**ZC3H18, Zinc finger CCCH-type containing 18 in Gallus gallus**

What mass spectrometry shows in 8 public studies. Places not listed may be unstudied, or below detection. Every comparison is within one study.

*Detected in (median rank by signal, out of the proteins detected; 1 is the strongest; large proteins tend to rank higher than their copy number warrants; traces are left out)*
  chondrogenic micromass culture	#1000 of 5900 (1 study)
  midbrain	#1300 of 5800 (1 study)
  brain	#1600 of 6300 (1 study)
  bursa of Fabricius (Gallus gallus with Reticuloendotheliosis virus)	#1600 of 5600 (1 study)
  DT40 cells	#2400 of 4100 (1 study)
  liver	#3200 of 5300 (1 study)

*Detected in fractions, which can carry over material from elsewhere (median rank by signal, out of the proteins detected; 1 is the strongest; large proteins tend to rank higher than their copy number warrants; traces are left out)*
  DT40 cells, chromatin	#370 of 4200 (1 study)

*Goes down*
  chondrogenic micromass cultures from chicken embryonic limb bud chondroprogenitor cells; day 15 vs day 1 of chondrogenic culture: 2.2x (n=3)
  chondrogenic micromass cultures from chicken embryonic limb bud chondroprogenitor cells; day 6 vs day 1 of chondrogenic culture: 2.7x (n=3)

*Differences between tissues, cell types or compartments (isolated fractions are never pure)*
  Gallus gallus embryo cells; migrasomes (collagen) vs cell body: 1.8x lower (n=3)
  Gallus gallus embryo cells; migrasomes (trypsin) vs cell body: 2x lower (n=2)

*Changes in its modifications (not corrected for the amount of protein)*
  S21 phosphorylation (E1C1G5): chicken embryos (blastoderm); 4 h incubation at 37.8 °C vs diapause: 1.3x lower (n=3)
  S792 phosphorylation (E1C1G5): chicken embryos (blastoderm); diapause (cold storage at 16 °C for about a week) vs fresh: 1.5x lower (n=3)
  S792 phosphorylation (E1C1G5): chicken embryos (blastoderm); 4 h incubation at 37.8 °C vs diapause: 1.5x higher (n=3)
  S801 phosphorylation (E1C1G5): chicken embryos (blastoderm); diapause (cold storage at 16 °C for about a week) vs fresh: 1.6x lower (n=3)
  S801 phosphorylation (E1C1G5): chicken embryos (blastoderm); 4 h incubation at 37.8 °C vs diapause: 1.6x higher (n=3)
  S842 phosphorylation (E1C1G5): chicken embryos (blastoderm); diapause (cold storage at 16 °C for about a week) vs fresh: 1.4x lower (n=3)
  S842 phosphorylation (E1C1G5): chicken embryos (blastoderm); 4 h incubation at 37.8 °C vs diapause: 1.3x higher (n=3)